SERPINF2 Serpin family F member 2, Macaca mulatta [F7BTD3]

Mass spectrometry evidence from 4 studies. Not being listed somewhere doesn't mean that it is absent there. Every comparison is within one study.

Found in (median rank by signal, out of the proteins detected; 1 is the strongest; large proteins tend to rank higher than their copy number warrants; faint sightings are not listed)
* seminal plasma [#51 of 1600 (1 study)]
* cerebrospinal fluid [#94 of 750 (1 study)]
* femoral vein [#540 of 3300 (1 study)]
* aortic arch [#840 of 4800 (1 study)]
* femoral artery [#770 of 3500 (1 study)]
* ovary [#910 of 4400 (1 study)]
* thyroid gland [#980 of 5000 (1 study)]
* skin of back [#1100 of 5300 (1 study)]
* lung [#1200 of 6200 (1 study)]
* carotid artery [#1100 of 4500 (1 study)]
* fallopian tube [#1500 of 6400 (1 study)]
* heart [#1200 of 3300 (1 study)]
* facial skin [#1300 of 3400 (1 study)]
* uterus [#1800 of 4800 (1 study)]
* liver [#1800 of 4900 (1 study)]
* adrenal gland [#2400 of 7100 (1 study)]
* pituitary gland [#2500 of 7200 (1 study)]
* kidney [#2400 of 5900 (1 study)]
* cecum [#2600 of 6500 (1 study)]
* ileocecum [#2400 of 5300 (1 study)]
* thymus [#2700 of 6800 (1 study)]
* pancreas [#2500 of 5300 (1 study)]
* duodenum [#3100 of 5900 (1 study)]
* spleen [#3700 of 6400 (1 study)]
* stomach [#3800 of 6600 (1 study)]

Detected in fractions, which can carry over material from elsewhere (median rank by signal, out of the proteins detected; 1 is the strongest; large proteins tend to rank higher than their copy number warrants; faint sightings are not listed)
* amniotic fluid, depleted of abundant proteins [#100 of 1300 (1 study)]

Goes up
* elderly (23-27 years) vs juvenile (3 years) — lung of female rhesus macaques — 1.7× (n=4)

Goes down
* gestation day 110 vs day 85 — albumin-depleted amniotic fluid from pregnant rhesus macaques — 1.4× (n=7)